## Danio rerio osbp – Oxysterol-binding protein

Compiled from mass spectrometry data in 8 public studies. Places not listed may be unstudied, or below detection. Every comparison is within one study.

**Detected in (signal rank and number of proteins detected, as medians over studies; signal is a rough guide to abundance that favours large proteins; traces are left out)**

- sperm	#800 of 4700 (1 study)
- liver	#920 of 5200 (1 study)
- atrium	#960 of 5300 (1 study)
- ventricle	#950 of 5000 (1 study)
- larval trunk	#1100 of 5700 (1 study)
- embryo	#1200 of 5700 (2 studies, 680 to 1800)
- gastrointestinal tract	#710 of 1700 (1 study)
- PAC2 cells	#2300 of 6400 (1 study)

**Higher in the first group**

- day 28 (late stationary phase) vs day 4 (early exponential phase) [zebrafish PAC2 embryonic cell line cultured cells]: 1.6-fold (n=3)
- day 18 (early stationary phase) vs day 7 (mid-exponential phase) [zebrafish PAC2 embryonic cell line cultured cells]: 1.7-fold (n=3)